## Arabidopsis thaliana SRG1, Protein SRG1 [Q39224]

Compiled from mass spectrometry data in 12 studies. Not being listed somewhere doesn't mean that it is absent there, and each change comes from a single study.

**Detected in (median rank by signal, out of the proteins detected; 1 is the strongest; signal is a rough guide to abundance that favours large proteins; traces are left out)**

- seed — no. 3500 of 7800 (1 study)
- seedling — no. 3000 of 5000 (3 studies, 1600 to 3100)
- cultured cells — no. 3100 of 5100 (2 studies, 2400 to 3900)
- root — no. 3600 of 6200 (2 studies, 3100 to 4000)

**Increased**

- seeds of Arabidopsis thaliana accession Col-0; imbibed (48 h) vs after-ripened seeds, monosomal fraction: 4.4-fold (n=3)
- seeds of Arabidopsis thaliana accession Col-0; imbibed (48 h) vs freshly harvested seeds, polysomal fraction: 5.3-fold (n=3)
- 12-day-old Arabidopsis thaliana seedlings; snap33-1 mutant vs wild type: 3.4-fold (n=3)
- Arabidopsis thaliana Col-0 plants; nitrogen starvation vs control with nitrogen: 13-fold (n=4)
- Arabidopsis thaliana plants; carbon starvation vs control with carbon, in atg5 knockout: 2.5-fold (n=4)
- Arabidopsis thaliana plants; nitrogen starvation vs control with nitrogen, in atg5 knockout: 12-fold (n=4)
- Arabidopsis thaliana plants; carbon starvation vs control with carbon, in atg7 knockout: 4.3-fold (n=4); this study has 3 more such comparisons

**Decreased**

- seeds of Arabidopsis thaliana Col-0; 72 h vs 48 h after imbibition: 2.8-fold (n=3)
- seeds of Arabidopsis thaliana accession Cvi-0 vs seeds of Arabidopsis thaliana accession Col-0; Cvi-0 vs Col-0, imbibed seeds, monosomal fraction: 2.4-fold (n=3)